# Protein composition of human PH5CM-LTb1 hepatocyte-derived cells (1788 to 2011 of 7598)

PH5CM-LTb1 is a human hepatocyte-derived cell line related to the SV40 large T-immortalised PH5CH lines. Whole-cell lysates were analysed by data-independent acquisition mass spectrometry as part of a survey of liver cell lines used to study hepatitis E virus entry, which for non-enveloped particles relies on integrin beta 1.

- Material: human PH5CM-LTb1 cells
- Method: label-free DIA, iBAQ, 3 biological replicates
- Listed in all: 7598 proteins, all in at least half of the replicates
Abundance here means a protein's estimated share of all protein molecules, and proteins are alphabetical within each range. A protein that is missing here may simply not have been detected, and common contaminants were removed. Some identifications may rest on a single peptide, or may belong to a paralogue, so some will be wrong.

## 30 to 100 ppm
- ACSL4 (Long-chain-fatty-acid--CoA ligase 4)
- ADD1 (Alpha-adducin)
- ADK (Adenosine kinase)
- AIDA (Axin interactor, dorsalization-associated protein)
- ALDH3A2 (Aldehyde dehydrogenase family 3 member A2)
- ALKBH5 (RNA demethylase ALKBH5)
- APOE (Apolipoprotein E)
- APOO (MICOS complex subunit MIC26)
- ARL8B (ADP-ribosylation factor-like protein 8B)
- ASF1B (Histone chaperone ASF1B)
- ASPH (Aspartyl/asparaginyl beta-hydroxylase)
- ATP6V1F (V-type proton ATPase subunit F)
- BAG3 (BAG family molecular chaperone regulator 3)
- BAIAP2 (BAR/IMD domain-containing adapter protein 2)
- C1orf198 (Uncharacterized protein C1orf198)
- C6orf132 (Uncharacterized protein C6orf132)
- CCDC47 (PAT complex subunit CCDC47)
- CCS (Copper chaperone for superoxide dismutase)
- CD63 (CD63 antigen)
- CD9 (CD9 antigen)
- CDCA3 (Cell division cycle-associated protein 3)
- CELF1 (CUGBP Elav-like family member 1)
- CHMP2A (Charged multivesicular body protein 2a)
- CHMP3 (Charged multivesicular body protein 3)
- CHMP4A (Charged multivesicular body protein 4a)
- COPS5 (COP9 signalosome complex subunit 5)
- COX6B1 (Cytochrome c oxidase subunit 6B1)
- CPNE8 (Copine-8)
- CSNK2A2 (Casein kinase II subunit alpha')
- CTNNB1 (Catenin beta-1)
- CTSA (Lysosomal protective protein)
- CUL2 (Cullin-2)
- CZIB (CXXC motif containing zinc binding protein)
- DCPS (m7GpppX diphosphatase)
- DCTN4 (Dynactin subunit 4)
- DIS3 (Exosome complex exonuclease RRP44)
- DNAAF5 (Dynein axonemal assembly factor 5)
- DNASE2 (Deoxyribonuclease-2-alpha)
- DNPEP (Aspartyl aminopeptidase)
- DRG2 (Developmentally-regulated GTP-binding protein 2)
- EMC4 (ER membrane protein complex subunit 4)
- ERO1A (ERO1-like protein alpha)
- ETHE1 (Persulfide dioxygenase ETHE1, mitochondrial)
- EXOSC2 (Exosome complex component RRP4)
- EXOSC8 (Exosome complex component RRP43)
- F11R (Junctional adhesion molecule A)
- FDXR (NADPH:adrenodoxin oxidoreductase, mitochondrial)
- GADD45GIP1 (Large ribosomal subunit protein mL64)
- GCN1 (Stalled ribosome sensor GCN1)
- GFPT1 (Glutamine--fructose-6-phosphate aminotransferase [isomerizing] 1)
- GPKOW (G-patch domain and KOW motifs-containing protein)
- GSK3B (Glycogen synthase kinase-3 beta)
- GTF2B (Transcription initiation factor IIB)
- HACD3 (Very-long-chain (3R)-3-hydroxyacyl-CoA dehydratase 3)
- HGS (Hepatocyte growth factor-regulated tyrosine kinase substrate)
- HMOX1 (Heme oxygenase 1)
- IFT27 (Intraflagellar transport protein 27 homolog)
- ILKAP (Integrin-linked kinase-associated serine/threonine phosphatase 2C)
- IPO4 (Importin-4)
- ISOC1 (Isochorismatase domain-containing protein 1)
- KIF4A (Chromosome-associated kinesin KIF4A)
- KPNA6 (Importin subunit alpha-7)
- LAMC1 (Laminin subunit gamma-1)
- LAMTOR4 (Ragulator complex protein LAMTOR4)
- LAS1L (Ribosomal biogenesis protein LAS1L)
- LMAN1 (Protein ERGIC-53)
- LRPAP1 (Alpha-2-macroglobulin receptor-associated protein)
- LRRC40 (Leucine-rich repeat-containing protein 40)
- LRRC57 (Leucine-rich repeat-containing protein 57)
- MAP7D1 (MAP7 domain-containing protein 1)
- MARCKS (Myristoylated alanine-rich C-kinase substrate)
- MBD3 (Methyl-CpG-binding domain protein 3)
- MEAF6 (Chromatin modification-related protein MEAF6)
- MGME1 (Mitochondrial genome maintenance exonuclease 1)
- MIEN1 (Migration and invasion enhancer 1)
- MLEC (Malectin)
- MORF4L2 (Mortality factor 4-like protein 2)
- MOV10 (Helicase MOV-10)
- MRM3 (rRNA methyltransferase 3, mitochondrial)
- MRPL14 (Large ribosomal subunit protein uL14m)
- MRPL37 (Large ribosomal subunit protein mL37)
- MRPL4 (Large ribosomal subunit protein uL4m)
- MRPL47 (Large ribosomal subunit protein uL29m)
- MRPL54 (Large ribosomal subunit protein mL54)
- MRPS18B (Small ribosomal subunit protein mS40)
- MYO1B (Unconventional myosin-Ib)
- NAGK (N-acetyl-D-glucosamine kinase)
- NDC80 (Kinetochore protein NDC80 homolog)
- NDRG3 (Protein NDRG3)
- NDUFA8 (NADH dehydrogenase [ubiquinone] 1 alpha subcomplex subunit 8)
- NDUFB3 (NADH dehydrogenase [ubiquinone] 1 beta subcomplex subunit 3)
- NDUFB4 (NADH dehydrogenase [ubiquinone] 1 beta subcomplex subunit 4)
- NDUFS8 (NADH dehydrogenase [ubiquinone] iron-sulfur protein 8, mitochondrial)
- NELFA (Negative elongation factor A)
- NELFE (Negative elongation factor E)
- NFU1 (NFU1 iron-sulfur cluster scaffold homolog, mitochondrial)
- NHLRC2 (NHL repeat-containing protein 2)
- NIPSNAP1 (Protein NipSnap homolog 1)
- NLN (Neurolysin, mitochondrial)
- NPLOC4 (Nuclear protein localization protein 4 homolog)
- NRAS (GTPase NRas)
- NRDC (Nardilysin)
- NUBP1 (Cytosolic Fe-S cluster assembly factor NUBP1)
- NUDT1 (Oxidized purine nucleoside triphosphate hydrolase)
- NUP54 (Nucleoporin p54)
- NUP98 (Nuclear pore complex protein Nup98-Nup96)
- OGDH (2-oxoglutarate dehydrogenase complex component E1)
- OSTF1 (Osteoclast-stimulating factor 1)
- PALS2 (Protein PALS2)
- PAPSS1 (Bifunctional 3'-phosphoadenosine 5'-phosphosulfate synthase 1)
- PARD6B (Partitioning defective 6 homolog beta)
- PBDC1 (Protein PBDC1)
- PC (Pyruvate carboxylase, mitochondrial)
- PEF1 (Peflin)
- PES1 (Pescadillo homolog)
- PLAA (Phospholipase A-2-activating protein)
- PLOD1 (Procollagen-lysine,2-oxoglutarate 5-dioxygenase 1)
- PMPCA (Mitochondrial-processing peptidase subunit alpha)
- PNPO (Pyridoxine-5'-phosphate oxidase)
- POLR2G (DNA-directed RNA polymerase II subunit RPB7)
- POMP (Proteasome maturation protein)
- PPP1R13L (RelA-associated inhibitor)
- PPP2R5D (Serine/threonine-protein phosphatase 2A 56 kDa regulatory subunit delta isoform)
- PPP3CA (Protein phosphatase 3 catalytic subunit alpha)
- PRPSAP1 (Phosphoribosyl pyrophosphate synthase-associated protein 1)
- PSMB9 (Proteasome subunit beta type-9)
- PTCD3 (Small ribosomal subunit protein mS39)
- PTPN2 (Tyrosine-protein phosphatase non-receptor type 2)
- PTRH2 (Peptidyl-tRNA hydrolase 2, mitochondrial)
- RAB3GAP1 (Rab3 GTPase-activating protein catalytic subunit)
- RAP1A (Ras-related protein Rap-1A)
- RBM25 (RNA-binding protein 25)
- RBM4 (RNA-binding protein 4)
- RDH11 (Retinol dehydrogenase 11)
- RNF40 (E3 ubiquitin-protein ligase BRE1B)
- RPL7L1 (Ribosomal protein uL30-like)
- RRP1B (Ribosomal RNA processing protein 1 homolog B)
- RTF2 (Replication termination factor 2)
- RUNX2 (Runt-related transcription factor 2)
- SEC23IP (SEC23-interacting protein)
- SEC61A1 (Protein transport protein Sec61 subunit alpha isoform 1)
- SEC61B (Protein transport protein Sec61 subunit beta)
- SEC62 (Translocation protein SEC62)
- SEPHS1 (Selenide, water dikinase 1)
- SLC25A22 (Mitochondrial glutamate carrier 1)
- SLC35B2 (Adenosine 3'-phospho 5'-phosphosulfate transporter 1)
- SMN1 (Survival motor neuron protein)
- SNRNP40 (U5 small nuclear ribonucleoprotein 40 kDa protein)
- SPCS1 (Signal peptidase complex subunit 1)
- STAT3 (Signal transducer and activator of transcription 3)
- STUB1 (E3 ubiquitin-protein ligase CHIP)
- TBC1D15 (TBC1 domain family member 15)
- TMED1 (Transmembrane emp24 domain-containing protein 1)
- TMED5 (Transmembrane emp24 domain-containing protein 5)
- TMEM123 (Porimin)
- TMEM65 (Transmembrane protein 65)
- TNKS1BP1 (182 kDa tankyrase-1-binding protein)
- TNS3 (Tensin-3)
- TP53BP1 (TP53-binding protein 1)
- TPP2 (Tripeptidyl-peptidase 2)
- TRAM1 (Translocating chain-associated membrane protein 1)
- TRAPPC5 (Trafficking protein particle complex subunit 5)
- TRIP10 (Cdc42-interacting protein 4)
- TXLNG (Gamma-taxilin)
- UBA6 (Ubiquitin-like modifier-activating enzyme 6)
- UBE2A (Ubiquitin-conjugating enzyme E2 A)
- UGGT1 (UDP-glucose:glycoprotein glucosyltransferase 1)
- UNG (Uracil-DNA glycosylase)
- UPF3B (Regulator of nonsense transcripts 3B)
- USP7 (Ubiquitin carboxyl-terminal hydrolase 7)
- VAMP3 (Vesicle-associated membrane protein 3)
- VPS4A (Vacuolar protein sorting-associated protein 4A)
- YAP1 (Transcriptional coactivator YAP1)
- YRDC (Threonylcarbamoyl-AMP synthase)
- YTHDF2 (YTH domain-containing family protein 2)
- ZC3HAV1 (Zinc finger CCCH-type antiviral protein 1)
- ZNF444 (Zinc finger protein 444)
- ZNF692 (Zinc finger protein 692)
- ZPR1 (Zinc finger protein ZPR1)
- ZRANB2 (Zinc finger Ran-binding domain-containing protein 2)

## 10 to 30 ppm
- AGK (Acylglycerol kinase, mitochondrial)
- AK3 (GTP:AMP phosphotransferase AK3, mitochondrial)
- AMPD2 (AMP deaminase 2)
- ATL3 (Atlastin-3)
- BIN1 (Myc box-dependent-interacting protein 1)
- BPNT2 (Golgi-resident adenosine 3',5'-bisphosphate 3'-phosphatase)
- BRD4 (Bromodomain-containing protein 4)
- CAP2 (Adenylyl cyclase-associated protein 2)
- CCDC106 (Coiled-coil domain-containing protein 106)
- EIF2B2 (Translation initiation factor eIF2B subunit beta)
- ELAC2 (Zinc phosphodiesterase ELAC protein 2)
- EMC1 (ER membrane protein complex subunit 1)
- GATAD2B (Transcriptional repressor p66-beta)
- GCSH (Glycine cleavage system H protein, mitochondrial)
- IKBIP (Inhibitor of nuclear factor kappa-B kinase-interacting protein)
- ITGA3 (Integrin alpha-3)
- KIF11 (Kinesin-like protein KIF11)
- MAP7D3 (MAP7 domain-containing protein 3)
- MFAP1 (Microfibrillar-associated protein 1)
- MICOS13 (MICOS complex subunit MIC13)
- MPRIP (Myosin phosphatase Rho-interacting protein)
- MRE11 (Double-strand break repair protein MRE11)
- MRPL18 (Large ribosomal subunit protein uL18m)
- MRPS24 (Small ribosomal subunit protein uS3m)
- MTFP1 (Mitochondrial fission process protein 1)
- MVD (Diphosphomevalonate decarboxylase)
- NUCB2 (Nucleobindin-2)
- OPA1 (Dynamin-like GTPase OPA1, mitochondrial)
- PAK1 (Serine/threonine-protein kinase PAK 1)
- PDCL3 (Phosducin-like protein 3)
- PDE6D (Retinal rod rhodopsin-sensitive cGMP 3',5'-cyclic phosphodiesterase subunit delta)
- PLK1 (Serine/threonine-protein kinase PLK1)
- POLR2D (DNA-directed RNA polymerase II subunit RPB4)
- PSMB8 (Proteasome subunit beta type-8)
- RANBP3 (Ran-binding protein 3)
- RMDN3 (Regulator of microtubule dynamics protein 3)
- ROMO1 (Reactive oxygen species modulator 1)
- SCAMP4 (Secretory carrier-associated membrane protein 4)
- SH3BP4 (SH3 domain-binding protein 4)
- SUCLG2 (Succinate--CoA ligase [GDP-forming] subunit beta, mitochondrial)
- TBL3 (Transducin beta-like protein 3)
- TBRG4 (FAST kinase domain-containing protein 4)
- TMEM205 (Transmembrane protein 205)
- UBE2R2 (Ubiquitin-conjugating enzyme E2 R2)